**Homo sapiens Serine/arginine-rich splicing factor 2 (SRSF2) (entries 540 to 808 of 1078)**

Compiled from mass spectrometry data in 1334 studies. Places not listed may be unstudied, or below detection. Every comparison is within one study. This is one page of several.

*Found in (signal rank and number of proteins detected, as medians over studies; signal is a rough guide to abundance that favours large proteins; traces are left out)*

• aortic endothelial cells: #1300 of 6100 (2 studies, 830 to 1700)
• intracellular in epithelial cells (Pseudomonas aeruginosa with Homo sapiens): #1000 of 4200 (1 study)
• fibroblasts: #1200 of 5700 (6 studies, 290 to 4000)
• A549-hACE2 cells (Homo sapiens with Severe acute respiratory syndrome coronavirus 2): #1300 of 6700 (1 study)
• bronchoalveolar lavage fluid: #920 of 3200 (2 studies, 820 to 1000)
• chorionic villi: #550 of 1100 (2 studies, 530 to 570)
• iPSC-derived retinal pigment epithelium: #1400 of 7600 (1 study)
• A549-hACE2 cells: #1300 of 6700 (1 study)
• cardiac fibroblasts: #920 of 3200 (2 studies, 910 to 940)
• cerebral organoids: #1200 of 5700 (8 studies, middle half 340 to 1900)
• UPMM3 cells: #930 of 3200 (1 study)
• trigeminal ganglion: #780 of 2300 (1 study)
• OV231 cells: #1400 of 7200 (1 study)
• KMS-34 cells: #1100 of 4700 (1 study)
• BT-549 cells: #1300 of 5900 (4 studies, 340 to 1900)
• jejunal mucosa: #1300 of 6400 (1 study)
• middle temporal gyrus: #960 of 3200 (1 study)
• SK-MEL-2 cells: #1400 of 6600 (1 study)
• OVSAHO cells: #1200 of 5000 (1 study)
• KURAMOCHI cells: #1200 of 5100 (1 study)
• blood outgrowth endothelial cells: #1500 of 8300 (1 study)
• pancreatic stroma: #760 of 2000 (1 study)
• sonicate fluid: #890 of 2700 (1 study)
• leukocytes: #500 of 880 (1 study)
• BT12 cells: #820 of 2400 (1 study)
• jejunal enterocytes: #1300 of 6200 (1 study)
• entorhinal cortex: #1200 of 4800 (1 study)
• sensorimotor cortex: #970 of 3200 (1 study)
• WI-38 cells: #860 of 2500 (1 study)
• myoblasts (Homo sapiens with Zika virus): #990 of 3300 (1 study)
• kidney: #900 of 2700 (4 studies, 430 to 2200)
• dental pulp: #510 of 870 (1 study)
• cardiac endothelial cells: #1600 of 8400 (1 study)
• BT-20 cells: #1300 of 6000 (2 studies, 590 to 2100)
• coronary artery endothelial cells: #1100 of 3900 (2 studies, 240 to 1900)
• placental villi (Homo sapiens with Zika virus): #980 of 3200 (1 study)
• lung endothelial cells: #1600 of 8500 (1 study)
• HaCaT cells (Homo sapiens with Human alphaherpesvirus 1): #1300 of 5800 (1 study)
• KM12 cells: #1300 of 5500 (2 studies, 1200 to 1400)
• meningioma: #820 of 2100 (1 study)
• craniopharyngioma: #1100 of 3600 (1 study)
• Panc 10.05 cells: #1300 of 5500 (1 study)
• Huh7 cells (Homo sapiens with SARS coronavirus): #1400 of 6500 (1 study)
• urothelial tumor cells: #1100 of 3700 (1 study)
• glioma stem cells: #1500 of 7000 (3 studies, 1200 to 2000)
• HepaRG cells: #840 of 2200 (3 studies, 710 to 900)
• 786-O cells: #730 of 1600 (1 study)
• mammary gland: #560 of 950 (1 study)
• monocytes (Homo sapiens with Zika virus): #970 of 2800 (1 study)
• iPSC-derived podocytes: #1100 of 3400 (1 study)
• glioblastoma stem cells: #980 of 2900 (2 studies, 850 to 1100)
• liver: #1300 of 4800 (18 studies, middle half 950 to 1500)
• HCC38 cells: #570 of 960 (1 study)
• LPS141 cells: #1500 of 6600 (1 study)
• skull bone marrow: #1200 of 4300 (1 study)
• MDA-MB-468 cells: #1400 of 6200 (4 studies, 590 to 3300)
• upper respiratory tract swabs (Homo sapiens with Severe acute respiratory syndrome coronavirus 2): #650 of 1200 (1 study)
• CA1 region of hippocampus: #1400 of 5300 (1 study)
• coronary artery smooth muscle cells: #1100 of 3600 (2 studies)
• hESC-derived organoids: #1600 of 7200 (1 study)
• KBM-7 cells: #1600 of 7500 (1 study)
• astrocytes: #1200 of 4000 (2 studies, 310 to 2100)
• glioblastoma tumor: #1100 of 3100 (1 study)
• iPSC-derived cardioids: #1300 of 4600 (1 study)
• Calu-3 cells (Homo sapiens with Severe acute respiratory syndrome coronavirus 2): #1600 of 7400 (4 studies, 440 to 3100)
• dorsolateral prefrontal cortex: #1000 of 2800 (1 study)
• GSC456 glioblastoma stem cells: #1600 of 7000 (1 study)
• urothelial tumoroids: #1200 of 3800 (1 study)
• Caco-2 cells (Homo sapiens with Severe acute respiratory syndrome coronavirus 2): #1400 of 5200 (3 studies, 520 to 2700)
• HMC3 cells: #1700 of 8200 (1 study)
• lung tumor: #1200 of 4100 (4 studies, 280 to 2000)
• Patu-T cells: #1000 of 2800 (1 study)
• H4 cells: #1400 of 5100 (1 study)
• placental villi: #1100 of 3200 (1 study)
• OCI-Ly1 cells: #1700 of 7900 (1 study)
• follicular fluid: #600 of 980 (1 study)
• breast: #920 of 2300 (6 studies, 170 to 1200)
• HFE145 cells: #950 of 2400 (1 study)
• Hs 578T cells: #1500 of 5600 (2 studies, 980 to 1900)
• urinary bladder: #1100 of 3100 (2 studies)
• alveoli: #730 of 1400 (1 study)
• paraganglioma: #1200 of 3500 (1 study)
• Calu-3 cells: #1700 of 7400 (2 studies, 460 to 3000)
• mammary epithelial and breast cancer cell lines: #1300 of 4300 (1 study)
• Hep3B2.1-7 cells: #1600 of 6600 (1 study)
• MKN45 cells: #980 of 2400 (1 study)
• bone marrow stromal stem cells: #1200 of 3700 (1 study)
• pancreatic cancer cells: #1700 of 7000 (2 studies, 1300 to 2000)
• GAMG cells: #1700 of 7000 (2 studies, 730 to 2600)
• astrocytes (Homo sapiens with Human immunodeficiency virus 1 with Severe acute respiratory syndrome coronavirus 2): #1500 of 5600 (1 study)
• induced hepatocytes: #1500 of 5900 (1 study)
• drain fluid: #780 of 1500 (1 study)
• urothelial cells (Homo sapiens with BK polyomavirus): #1800 of 7500 (1 study)
• MOLT-4 cells: #1500 of 5600 (2 studies, 1400 to 1700)
• intestinal epithelial cell monolayers: #1500 of 5500 (1 study)
• NUGC-4 cells: #990 of 2300 (1 study)
• ES-2 cells: #1400 of 4800 (1 study)
• HMy2.C1R cells: #1800 of 7700 (1 study)
• hepatocytes: #1300 of 3800 (6 studies, 780 to 1400)
• HCC1937 cells: #1300 of 4100 (1 study)
• Ewing sarcoma xenograft tumors (Homo sapiens with Mus musculus): #1600 of 5600 (1 study)
• mitral valve: #910 of 1900 (2 studies, 400 to 1400)
• renal proximal tubular epithelial cells: #1800 of 7500 (1 study)
• CaOV3 cells: #1500 of 5000 (1 study)
• colon mucosa: #1300 of 3700 (4 studies, 600 to 2300)
• urothelial cells: #1800 of 7500 (1 study)
• renal proximal tubular epithelial cells (Homo sapiens with BK polyomavirus): #1800 of 7500 (1 study)
• myoblasts: #1100 of 2700 (2 studies, 1000 to 1200)
• HFFF2 cells (Homo sapiens with Human betaherpesvirus 5): #1800 of 6800 (1 study)
• low-density neutrophils: #1200 of 3200 (1 study)
• MEL202 R625G-DEG cells: #1900 of 7900 (1 study)
• choroid plexus organoids: #1700 of 6300 (1 study)
• HL-60 cells: #1600 of 5500 (4 studies, 340 to 3500)
• NIH:OVCAR-3 cells: #1500 of 4900 (1 study)
• hTERT-BJ-5ta fibroblasts: #1000 of 2300 (1 study)
• iPS cells: #1300 of 3400 (5 studies, 760 to 2000)
• kidney tubules: #1500 of 5000 (1 study)
• substantia nigra: #1500 of 5000 (2 studies, 920 to 2200)
• glioblastoma: #1500 of 5000 (6 studies, 280 to 3400)
• lymphoblastoid cells: #1300 of 3600 (2 studies, 940 to 1700)
• intestinal organoid monolayers (Homo sapiens with microbial community): #1800 of 6300 (1 study)
• ACH-3P cells: #1100 of 2600 (1 study)
• HFFF-TERT fibroblasts (Homo sapiens with Human betaherpesvirus 5): #1900 of 7000 (2 studies, 1700 to 2000)
• dermal microvascular endothelial cells: #1800 of 6700 (2 studies, 310 to 3400)
• RT-112 cells: #1100 of 2600 (1 study)
• brainstem: #1400 of 4000 (1 study)
• iPSC-derived neural stem cells: #870 of 1500 (1 study)
• 293T cells: #1700 of 5400 (2 studies, 470 to 2900)
• pericytes (Homo sapiens with Human immunodeficiency virus 1 with Severe acute respiratory syndrome coronavirus 2): #1800 of 6500 (1 study)
• RC-K8 cells: #2000 of 7800 (1 study)
• brain: #1600 of 4900 (4 studies, 790 to 4000)
• HFFF-TERT fibroblasts: #1900 of 6900 (2 studies, 1400 to 2400)
• SF188 cells: #1200 of 2800 (1 study)
• pericytes (Homo sapiens with Severe acute respiratory syndrome coronavirus 2): #1900 of 6500 (1 study)
• astrocytes (Homo sapiens with Severe acute respiratory syndrome coronavirus 2): #1700 of 5600 (1 study)
• dental pulp stem cells: #1500 of 4400 (1 study)
• 2-cell embryo: #1800 of 6100 (1 study)
• colorectal adenoma: #1700 of 5200 (2 studies, 320 to 3000)
• HFFF-TERT fibroblasts (Homo sapiens with Vaccinia virus): #1900 of 6900 (2 studies, 1400 to 2500)
• adipose tissue mast cells: #1300 of 3000 (1 study)
• C-33 A cells: #860 of 1400 (1 study)
• pancreatic tumor: #2100 of 8200 (2 studies, 440 to 3800)
• infrarenal aorta: #1100 of 2300 (1 study)
• UPMM2 cells: #1300 of 3000 (1 study)
• fibroblasts (Homo sapiens with human cytomegalovirus): #1900 of 6600 (1 study)
• DU145 cells: #1900 of 6200 (2 studies, 130 to 3600)
• hippocampus: #1600 of 4700 (2 studies, 1300 to 2000)
• bone marrow stromal cells: #940 of 1600 (1 study)
• uterine fluid: #1200 of 2400 (1 study)
• thyroid: #1100 of 2200 (1 study)
• skin mast cells: #1300 of 2900 (1 study)
• right atrium: #1800 of 5200 (2 studies, 1700 to 1800)
• bone marrow mesenchymal stem cells: #1800 of 5500 (2 studies, 780 to 2800)
• SGBS preadipocytes: #1200 of 2600 (1 study)
• retina: #1600 of 4100 (2 studies, 1100 to 2000)
• kidney cortex: #1900 of 6200 (1 study)
• glomerulus: #1100 of 1900 (3 studies, 810 to 1700)
• THP-1 cells (Homo sapiens with Mycobacterium marinum): #1400 of 3100 (1 study)
• SiHa cells: #950 of 1400 (1 study)
• kidney tubulointerstitium: #2100 of 6800 (1 study)
• Huh7 cells (Homo sapiens with MERS coronavirus): #2100 of 6900 (1 study)
• premotor cortex: #1500 of 3700 (1 study)
• D283 Med cells: #2500 of 9600 (1 study)
• HFFF2 cells: #2100 of 6700 (1 study)
• N/TERT-1 keratinocytes: #2100 of 6900 (1 study)
• skeletal muscle: #1400 of 3000 (7 studies, 870 to 1800)
• NALM-6 cells: #2300 of 8100 (1 study)
• SNU-423 cells: #2100 of 6600 (1 study)
• iPSC-derived neural stem cells (Homo sapiens with Dengue virus): #1000 of 1500 (1 study)
• iPSC-derived neural stem cells (Homo sapiens with Zika virus): #1000 of 1500 (1 study)
• GP2d cells: #2100 of 6200 (1 study)
• osteosarcoma cells: #2200 of 7100 (1 study)
• neuroepithelial stem cells: #1500 of 3200 (1 study)
• parietal cortex: #1600 of 3700 (1 study)
• left atrium: #1900 of 5300 (1 study)
• hepatocyte spheroids: #1500 of 3200 (3 studies, 1500 to 1600)
• CHLA-266 cells: #1400 of 2700 (1 study)
• tumor interstitial fluid: #1300 of 2200 (1 study)
• anus: #1400 of 2600 (1 study)
• hepatic progenitor cells: #1600 of 3400 (1 study)
• SK-N-SH cells (Homo sapiens with Severe acute respiratory syndrome coronavirus 2): #1900 of 4600 (1 study)
• cerebral cortex: #2100 of 5500 (4 studies, 1500 to 2700)
• NCI-H1568 cells: #2400 of 7200 (1 study)
• amygdala: #1200 of 1700 (1 study)
• tear fluid: #1400 of 2400 (2 studies, 830 to 1900)
• AC16 cells (Homo sapiens with Severe acute respiratory syndrome coronavirus 2): #1900 of 4400 (1 study)
• cerebellum: #1700 of 3700 (5 studies, 780 to 2100)
• proximal tubular epithelial cells: #2300 of 6400 (1 study)
• giant cell tumor of bone cells: #2400 of 7000 (1 study)
• bladder cancer cell lines: #2000 of 4900 (1 study)
• luminal progenitor cells: #2200 of 5800 (1 study)
• retinal pigment epithelium: #2500 of 7100 (1 study)
• Huh7 cells (Homo sapiens with Severe acute respiratory syndrome coronavirus 2): #2300 of 5900 (2 studies, 1400 to 3100)
• PANC-1 and stellate cell co-culture: #1300 of 2000 (1 study)
• A549 cells (Homo sapiens with Simian adenovirus Y25 with Severe acute respiratory syndrome coronavirus 2): #2400 of 6400 (1 study)
• heart left ventricle: #1900 of 4300 (4 studies, 1300 to 3400)
• HK-2 cells (Homo sapiens with Severe acute respiratory syndrome coronavirus 2): #2000 of 4300 (1 study)
• iPSC-derived astrocytes: #2500 of 6800 (3 studies, 570 to 2500)
• pancreatic stellate cells: #1900 of 4200 (1 study)
• decidua: #1300 of 1900 (1 study)
• prefrontal cortex: #2800 of 8500 (1 study)
• 293T cells (Homo sapiens with Severe acute respiratory syndrome coronavirus 2): #2700 of 7600 (1 study)
• stem cell-derived cerebral organoids: #2300 of 5600 (1 study)
• NCI-H929 cells: #2900 of 8500 (1 study)
• triple-negative breast cancer cells: #1500 of 2300 (1 study)
• SNU-C5 cells (Homo sapiens with Escherichia coli): #3000 of 9100 (1 study)
• valve interstitial cells: #2700 of 7600 (1 study)
• testis: #2400 of 5700 (1 study)
• BxPC-3 cells: #1800 of 3300 (3 studies, 610 to 2000)
• differentiated neurons: #1800 of 3200 (1 study)
• skeletal muscle myotubes: #1800 of 3300 (1 study)
• HBLAK cells: #1600 of 2400 (1 study)
• left ventricle: #2300 of 5000 (5 studies, 1500 to 3000)
• JJN-3 cells: #3000 of 8400 (1 study)
• myospheres: #1600 of 2500 (1 study)
• SNU-C5 cells: #2900 of 8000 (1 study)
• pericytes: #2700 of 6500 (1 study)
• occipital cortex: #2100 of 3800 (1 study)
• RD cells (Homo sapiens with Enterovirus A71): #1800 of 2600 (1 study)
• placenta barrier model: #3000 of 7000 (1 study)
• adipocytes: #2000 of 3000 (1 study)
• muscle-tendon tissue: #2000 of 3000 (1 study)
• hepatocyte-like cells: #2100 of 3300 (1 study)
• Tig120 fibroblasts: #2200 of 3500 (1 study)
• fibroblasts (Homo sapiens with Murine respirovirus): #3200 of 7300 (1 study)
• internal thoracic artery endothelial cells: #2100 of 3000 (1 study)
• organotypic epidermis: #3100 of 6700 (1 study)
• mesangial cells: #3100 of 6800 (1 study)
• MCF7-TR cells: #2200 of 3100 (1 study)
• ovarian clear cell carcinoma cells: #3000 of 6100 (1 study)
• nasal mucosa: #2400 of 4000 (1 study)
• HLE-B3 cells: #2700 of 4600 (1 study)
• HFFF-TERT fibroblasts (Homo sapiens with human cytomegalovirus): #3100 of 5800 (1 study)
• cervical squamous cell carcinoma cells: #3300 of 6300 (1 study)
• fibroblasts (Homo sapiens with Human betaherpesvirus 5): #3500 of 6900 (1 study)
• 1BR3-hTERT cells: #3600 of 7400 (1 study)
• MCF7 and T47D cells: #3700 of 7400 (1 study)
• MRC-5 cells (Homo sapiens with Simian adenovirus Y25 with Severe acute respiratory syndrome coronavirus 2): #3300 of 5900 (1 study)
• NCI-H660 cells: #4200 of 9500 (1 study)
• skin organoid epidermis: #3700 of 7100 (1 study)
• prostate cancer organoids: #3700 of 7100 (1 study)
• sperm: #3300 of 5000 (1 study)
• K029A cells: #3800 of 6600 (1 study)
• CD4+CCR6- T cells: #3300 of 5000 (1 study)
• osteoblasts: #4100 of 7100 (1 study)
• MDA-MB-231-LM2 cells: #3700 of 5600 (1 study)
• iPSC-derived neural cells: #4900 of 8300 (1 study)
• cultured breast cell line: #4500 of 6900 (1 study)
• iPSC-derived neuronal cells: #4700 of 7600 (1 study)
• synovial membrane: #4800 of 7000 (1 study)

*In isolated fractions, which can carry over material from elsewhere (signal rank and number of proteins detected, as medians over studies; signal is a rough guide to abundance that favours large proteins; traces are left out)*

• HEK293F cells, nucleus: #59 of 5100 (1 study)
• BEAS-2B cells, nucleus: #53 of 3600 (1 study)
• naive pluripotent stem cells, chromatin: #68 of 5600 (1 study)
• A549 cells, nucleus: #47 of 1500 (1 study)
• SU-DHL-5 cells, chromatin: #72 of 3400 (1 study)
• BLaER1 cells, chromatin: #120 of 4800 (1 study)
• HL-60 cells, nucleus: #81 of 1900 (1 study)
• T128 cells, cell surface: #100 of 2800 (1 study)
• HEK293 cells, exported nanoparticle-condensate complexes: #100 of 2500 (1 study)
• HD-MB03 cells, nucleus: #110 of 2200 (1 study)
• HCT116 cells, nucleoli: #78 of 970 (1 study)
• Huh7 cells, cytoplasm: #190 of 5700 (1 study)
• NALM-6 cells, SMA-resistant membranes: #64 of 580 (1 study)
• 16HBE14o- cells, extracellular vesicles: #80 of 830 (1 study)
• HEK293 cells, nucleoplasm: #170 of 3700 (2 studies, 75 to 260)
• HEK293 cells, extracellular vesicles: #81 of 770 (1 study)
• HEK293 cells, Sarkosyl-soluble fraction: #170 of 3300 (1 study)
• HL-60 cells, SMA-resistant membranes: #120 of 1400 (1 study)
• HEK293F cells, cytosol: #180 of 2900 (1 study)